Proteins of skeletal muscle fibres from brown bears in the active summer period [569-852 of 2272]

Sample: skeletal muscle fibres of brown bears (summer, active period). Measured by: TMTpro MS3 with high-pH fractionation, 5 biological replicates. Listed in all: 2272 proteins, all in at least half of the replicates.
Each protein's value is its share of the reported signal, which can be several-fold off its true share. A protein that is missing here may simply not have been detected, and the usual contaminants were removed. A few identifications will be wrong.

gene or accession	protein name	abundance (%)
SUOX	Sulfite oxidase	0.029
A0A452QAQ5	Ribosomal protein L5	0.029
SLC16A1	Monocarboxylate transporter 1	0.029
CRYZ	Crystallin zeta	0.029
ALDH5A1	Succinate-semialdehyde dehydrogenase	0.029
UBAC1	Ubiquitin-associated domain-containing protein 1	0.029
AHCY	Adenosylhomocysteinase	0.029
A0A452QMK0	NADH dehydrogenase [ubiquinone] 1 alpha subcomplex assembly factor 2	0.029
PSMD1	26S proteasome non-ATPase regulatory subunit 1	0.029
STOML2	Stomatin like 2	0.029
NAPG	NSF attachment protein gamma	0.029
COX7A2L	Cytochrome c oxidase subunit 7A2 like	0.029
MRPL41	Mitochondrial ribosomal protein L41	0.029
A0A452QDH0	Phytanoyl-CoA dioxygenase, peroxisomal	0.029
RPS3	40S ribosomal protein S3	0.029
NME2	Nucleoside diphosphate kinase	0.028
A0A452RC63	Aldedh domain-containing protein	0.028
A0A452S1C6	PH domain-containing protein	0.028
COPS4	COP9 signalosome complex subunit 4	0.028
A0A452QK86	Phytanoyl-CoA dioxygenase, peroxisomal	0.028
ERP29	Endoplasmic reticulum resident protein 29	0.028
COX7A2	Cytochrome c oxidase subunit 7A2	0.028
CACNA1S	Voltage-dependent L-type calcium channel subunit alpha	0.028
NDUFA8	NADH dehydrogenase [ubiquinone] 1 alpha subcomplex subunit 8	0.028
GARS1	Glycine--tRNA ligase	0.028
FKBP3	Peptidylprolyl isomerase	0.028
ETHE1	ETHE1 persulfide dioxygenase	0.028
PFDN2	Prefoldin subunit 2	0.028
NDUFC2	NADH dehydrogenase [ubiquinone] 1 subunit C2	0.028
DNAJA4	DnaJ heat shock protein family (Hsp40) member A4	0.028
APOO	MICOS complex subunit	0.028
HINT2	Histidine triad nucleotide binding protein 2	0.028
PSMA3	Proteasome subunit alpha type	0.028
PSMD3	Proteasome 26S subunit, non-ATPase 3	0.027
A0A452QW27	Eukaryotic translation initiation factor 1	0.027
HRAS	HRas proto-oncogene, GTPase	0.027
PCCA	Propionyl-CoA carboxylase alpha chain, mitochondrial	0.027
ADH5	S-(hydroxymethyl)glutathione dehydrogenase	0.027
DNAJA3	DnaJ heat shock protein family (Hsp40) member A3	0.027
A0A452RRD3	Microtubule-associated protein	0.027
DDX1	RNA helicase	0.027
SGTA	Small glutamine rich tetratricopeptide repeat containing alpha	0.027
MANF	Mesencephalic astrocyte derived neurotrophic factor	0.027
MRPL40	Mitochondrial ribosomal protein L40	0.027
TGFBI	Transforming growth factor-beta-induced protein ig-h3	0.027
PDPR	Pyruvate dehydrogenase phosphatase regulatory subunit	0.027
CLTB	Clathrin light chain	0.027
APOA4	Apolipoprotein A4	0.027
BTF3L4	Transcription factor BTF3	0.027
COQ7	5-demethoxyubiquinone hydroxylase, mitochondrial	0.027
PDLIM5	Isoform of A0A452SPP6, PDZ and LIM domain 5	0.026
SKP1	S-phase kinase-associated protein 1	0.026
DPYSL2	Dihydropyrimidinase-related protein 2	0.026
A0A452S8M3	Myosin N-terminal SH3-like domain-containing protein	0.026
LAMB1	Isoform of A0A452R495, Laminin subunit beta 1	0.026
SNTA1	Alpha-1-syntrophin	0.026
BCKDHA	2-oxoisovalerate dehydrogenase subunit alpha	0.026
TCAP	Titin-cap	0.026
ELOC	Elongin-C	0.026
MAOB	Isoform of A0A452SUK4, Amine oxidase	0.026
PHPT1	14 kDa phosphohistidine phosphatase	0.026
SERPINH1	Serpin H1	0.026
SEPTIN7	Septin	0.026
RPL12	60S ribosomal protein L12	0.026
TRIM54	Tripartite motif-containing protein 54	0.026
LACTB2	Endoribonuclease LACTB2	0.026
ALDH9A1	Aldedh domain-containing protein	0.026
GCDH	Glutaryl-CoA dehydrogenase	0.026
MYO1C	Myosin IC	0.026
ME1	Isoform of A0A452RCU9, Malic enzyme	0.026
CSE1L	Exportin-2	0.026
SSBP1	Single-stranded DNA-binding protein, mitochondrial	0.026
DNAJC19	Isoform of A0A452QR00, DnaJ heat shock protein family (Hsp40) member C19	0.026
RABEP1	Rab GTPase-binding effector protein 1	0.025
CCT4	Isoform of A0A452RTA5, T-complex protein 1 subunit delta	0.025
RPL27A	Isoform of A0A452SN91, 60S ribosomal protein L27a	0.025
NPM1	Nucleophosmin 1	0.025
ATP5IF1	ATP synthase F1 subunit epsilon	0.025
SLC25A13	Solute carrier family 25 member 13	0.025
RACK1	Receptor for activated C kinase 1	0.025
OXSM	3-oxoacyl-[acyl-carrier-protein] synthase, mitochondrial	0.025
JPH1	Junctophilin 1	0.025
HNRNPU	Heterogeneous nuclear ribonucleoprotein U	0.025
TPD52	Tumor protein D52	0.025
PPIF	Peptidyl-prolyl cis-trans isomerase	0.025
DHRS7C	Dehydrogenase/reductase 7C	0.025
ARL6IP5	PRA1 family protein	0.025
A0A452QSC6	Aspartate--tRNA ligase, cytoplasmic	0.025
A0A452QGZ8	Carbonyl reductase 1	0.025
ENPP1	Ectonucleotide pyrophosphatase/phosphodiesterase 1	0.025
ITGA6	Integrin subunit alpha 6	0.025
DHODH	Isoform of A0A452S2L2, Dihydroorotate dehydrogenase (quinone), mitochondrial	0.025
RPL24	Ribosomal protein L24	0.025
DYNC1I2	Dynein cytoplasmic 1 intermediate chain 2	0.025
RPS5	Ribosomal protein S5	0.025
BAG3	BAG cochaperone 3	0.025
FABP3	Fatty acid binding protein 3	0.024
RPL11	60S ribosomal protein L11	0.024
CAMK2B	Calcium/calmodulin-dependent protein kinase	0.024
NAPA	Isoform of A0A452S210, NSF attachment protein alpha	0.024
HYOU1	Hypoxia up-regulated 1	0.024
A0A452RXZ0	AB hydrolase-1 domain-containing protein	0.024
RPS2	40S ribosomal protein S2	0.024
A0A452RRF6	Microtubule-associated protein	0.024
GPT	Alanine transaminase	0.024
RPL6	60S ribosomal protein L6	0.024
PLIN3	Perilipin	0.024
ACADSB	Acyl-CoA dehydrogenase short/branched chain	0.024
TMEM11	Transmembrane protein 11	0.024
A0A452SAW0	Vesicle-fusing ATPase	0.024
CALD1	Caldesmon 1	0.024
MRPL49	39S ribosomal protein L49, mitochondrial	0.024
TUBB	Tubulin beta chain	0.024
RPS11	40S ribosomal protein S11	0.024
NID2	Nidogen 2	0.024
USP14	Ubiquitin specific peptidase 14	0.024
BCAT2	Branched-chain-amino-acid aminotransferase	0.024
RPL14	60S ribosomal protein L14	0.024
SRPRB	Signal recognition particle receptor subunit beta	0.024
NDUFA12	NADH dehydrogenase [ubiquinone] 1 alpha subcomplex subunit 12	0.023
RPL17	60S ribosomal protein L17	0.023
PDIA4	Protein disulfide-isomerase A4	0.023
PFDN6	Prefoldin subunit 6	0.023
PSMB1	Proteasome subunit beta	0.023
OXA1L	OXA1L mitochondrial inner membrane protein	0.023
RUVBL1	RuvB-like helicase	0.023
PPID	Peptidylprolyl isomerase D	0.023
RPL10	Ribosomal_L16 domain-containing protein	0.023
HMGCL	Isoform of A0A452QYN2, Hydroxymethylglutaryl-CoA lyase, mitochondrial	0.023
ADPRHL1	Protein ADP-ribosylarginine hydrolase-like protein 1	0.023
A0A452SHU1	MICOS complex subunit MIC13	0.023
RPL18A	Ribosomal protein L18a	0.023
RTN4IP1	Reticulon 4 interacting protein 1	0.023
A0A452RY25	Peroxisomal multifunctional enzyme type 2	0.023
UQCR10	Complex III subunit 9	0.023
PCMT1	Protein-L-isoaspartate O-methyltransferase	0.023
RSU1	Ras suppressor protein 1	0.023
GNB2	G protein subunit beta 2	0.023
PPA2	Inorganic diphosphatase	0.023
LOC123790270	SLC35A4 upstream open reading frame protein	0.023
A0A452QSC8	PH domain-containing protein	0.023
RAB10	RAB10, member RAS oncogene family	0.023
H1-0	H1.0 linker histone	0.023
DNPEP	Aspartyl aminopeptidase	0.023
A0A452SDP7	AAA domain-containing protein	0.023
ATP1A1	Sodium/potassium-transporting ATPase subunit alpha	0.022
PC	Pyruvate carboxylase	0.022
A0A452QV39	RNA-binding Raly-like protein	0.022
GNG7	Guanine nucleotide-binding protein subunit gamma	0.022
HNRNPUL2	Heterogeneous nuclear ribonucleoprotein U like 2	0.022
FAM136A	Protein FAM136A	0.022
RPSA	40S ribosomal protein SA	0.022
SDHC	Succinate dehydrogenase cytochrome b560 subunit, mitochondrial	0.022
USP15	Ubiquitin carboxyl-terminal hydrolase 15	0.022
KPNA3	Isoform of A0A452R0U2, Importin subunit alpha	0.022
ECI2	Enoyl-CoA delta isomerase 2	0.022
RDH14	Retinol dehydrogenase 14	0.022
PLG	Plasminogen	0.022
COPS2	COP9 signalosome complex subunit 2	0.022
ROCK2	Rho-associated protein kinase	0.022
RRAS	RAS related	0.022
TFRC	Transferrin receptor protein 1	0.022
ASPN	Asporin	0.022
SPR	Sepiapterin reductase	0.022
A0A452SI06	Hsp20/alpha crystallin family protein	0.022
CYP2D6	Cytochrome P450	0.022
RPS7	40S ribosomal protein S7	0.022
USO1	General vesicular transport factor p115	0.022
EIF3A	Eukaryotic translation initiation factor 3 subunit A	0.022
MIX23	Protein MIX23	0.022
A0A452S081	Dystrobrevin alpha	0.021
NEXN	Nexilin F-actin binding protein	0.021
RPS13	Ribosomal protein S13	0.021
PSMC4	26S proteasome regulatory subunit 6B	0.021
AIMP1	Aminoacyl tRNA synthetase complex interacting multifunctional protein 1	0.021
COA3	Cytochrome c oxidase assembly factor 3	0.021
BTF3	Transcription factor BTF3	0.021
CLIC5	Chloride intracellular channel 5	0.021
RAP1B	RAP1B, member of RAS oncogene family	0.021
EPHX1	Epoxide hydrolase	0.021
MACROH2A1	Core histone macro-H2A	0.021
RPS4X	40S ribosomal protein S4	0.021
NDUFB4	NADH dehydrogenase [ubiquinone] 1 beta subcomplex subunit 4	0.021
SMPX	Small muscular protein	0.021
PCBP2	Poly(rC) binding protein 2	0.021
A0A452QGD9	GOLD domain-containing protein	0.021
PCYT1A	Choline-phosphate cytidylyltransferase	0.021
PLIN2	Perilipin	0.021
FABP4	Fatty acid-binding protein, adipocyte	0.02
RPS10	Ribosomal protein S10	0.02
RPL22	Ribosomal protein L22	0.02
A0A452QYI4	VBS domain-containing protein	0.02
PSMC5	Proteasome 26S subunit, ATPase 5	0.02
UBE2L3	Ubiquitin conjugating enzyme E2 L3	0.02
RPN2	Dolichyl-diphosphooligosaccharide--protein glycosyltransferase subunit 2	0.02
AUH	AU RNA binding methylglutaconyl-CoA hydratase	0.02
XDH	Xanthine dehydrogenase	0.02
HCCS	Holocytochrome c-type synthase	0.02
NDUFA6	NADH dehydrogenase [ubiquinone] 1 alpha subcomplex subunit 6	0.02
DCTN1	Dynactin subunit 1	0.02
USP9X	Isoform of A0A452SA94, Ubiquitinyl hydrolase 1	0.02
SLC25A5	ADP/ATP translocase	0.02
MRPL11	Mitochondrial ribosomal protein L11	0.02
MCEE	Methylmalonyl-CoA epimerase	0.02
NDUFAF5	NADH:ubiquinone oxidoreductase complex assembly factor 5	0.02
MPST	Sulfurtransferase	0.02
YARS1	Tyrosine--tRNA ligase	0.02
QDPR	Quinoid dihydropteridine reductase	0.02
BCL2L13	Bcl-2-like protein 13	0.02
H1-10	H1.10 linker histone	0.02
A0A452RUU1	TACC_C domain-containing protein	0.02
ATP2B1	Calcium-transporting ATPase	0.02
PFN1	Isoform of A0A452QFN0, Profilin	0.02
A0A452QFC0	PFK domain-containing protein	0.02
HIBCH	3-hydroxyisobutyryl-CoA hydrolase, mitochondrial	0.02
FN1	Fibronectin	0.02
PSMD7	Proteasome 26S subunit, non-ATPase 7	0.02
USP24	Ubiquitinyl hydrolase 1	0.02
RNF123	Ring finger protein 123	0.02
RAB7A	RAB7A, member RAS oncogene family	0.02
RARS1	Arginine--tRNA ligase, cytoplasmic	0.02
PPM1A	Protein-serine/threonine phosphatase	0.02
SLC44A2	Choline transporter-like protein	0.02
ERLIN2	Erlin	0.02
AASS	Aminoadipate-semialdehyde synthase	0.02
ACY1	N-acyl-aliphatic-L-amino acid amidohydrolase	0.02
HDGF	Heparin binding growth factor	0.02
HUWE1	HECT-type E3 ubiquitin transferase	0.019
SYNCRIP	Synaptotagmin binding cytoplasmic RNA interacting protein	0.019
A0A452SE17	NAD_Gly3P_dh_N domain-containing protein	0.019
TUBA8	Tubulin alpha chain	0.019
MAVS	Mitochondrial antiviral signaling protein	0.019
A0A452QBR0	Glutathione transferase	0.019
GLRX3	Glutaredoxin 3	0.019
SGCA	Sarcoglycan alpha	0.019
THY1	Thy-1 membrane glycoprotein	0.019
STXBP3	Syntaxin binding protein 3	0.019
TGM2	Transglutaminase 2	0.019
PARVA	Parvin alpha	0.019
ANXA1	Annexin	0.019
PDCD5	Programmed cell death 5	0.019
COL4A2	Collagen type IV alpha 2 chain	0.019
EIF5	Eukaryotic translation initiation factor 5	0.019
GLUL	Glutamine synthetase	0.019
RPL13A	60S ribosomal protein L13a	0.019
HNRNPAB	Heterogeneous nuclear ribonucleoprotein A/B	0.019
STIM1	Stromal interaction molecule 1	0.019
SYNPO2L	Synaptopodin 2 like	0.019
HOMER1	Homer scaffold protein 1	0.019
CAPG	Macrophage-capping protein	0.019
SEC23IP	SEC23 interacting protein	0.019
MYH10	Myosin heavy chain 10	0.018
PTCD3	Pentatricopeptide repeat domain 3	0.018
HNRNPH3	Heterogeneous nuclear ribonucleoprotein H3	0.018
ACYP2	Acylphosphatase	0.018
COX17	Cytochrome c oxidase copper chaperone COX17	0.018
A0A452RR23	Immunoglobulin heavy constant mu	0.018
TRMT10C	tRNA methyltransferase 10 homolog C	0.018
A0A452QYV5	Phosphorylase b kinase regulatory subunit	0.018
SH3GLB1	Endophilin-B1	0.018
RAB14	Ras-related protein Rab-14	0.018
AKR1B1	Aldo-keto reductase family 1 member B	0.018
CFL1	Cofilin-1	0.018
HMOX2	Heme oxygenase (biliverdin-producing)	0.018
EIF3F	Eukaryotic translation initiation factor 3 subunit F	0.018
BOLA3	BolA family member 3	0.018
VAMP3	Vesicle associated membrane protein 3	0.018
OPLAH	5-oxoprolinase, ATP-hydrolysing	0.018
RPL18	Ribosomal protein L18	0.018
HNRNPH1	Heterogeneous nuclear ribonucleoprotein H1	0.018
OPTN	Optineurin	0.018
EIF4B	Eukaryotic translation initiation factor 4B	0.018
CALR	Calreticulin	0.018
PSMD13	26S proteasome non-ATPase regulatory subunit 13	0.018
TECR	Isoform of A0A452RSG5, Very-long-chain enoyl-CoA reductase	0.018
ATAD3A	ATPase family AAA domain containing 3A	0.018
EIF3I	Eukaryotic translation initiation factor 3 subunit I	0.018
A0A452QGC1	UBC core domain-containing protein	0.018
NSFL1C	NSFL1 cofactor	0.017
SYPL1	Synaptophysin like 1	0.017
A0A452SFP8	Annexin	0.017
CAV2	Caveolin	0.017
USP5	Ubiquitin carboxyl-terminal hydrolase	0.017
PSMD9	26S proteasome non-ATPase regulatory subunit 9	0.017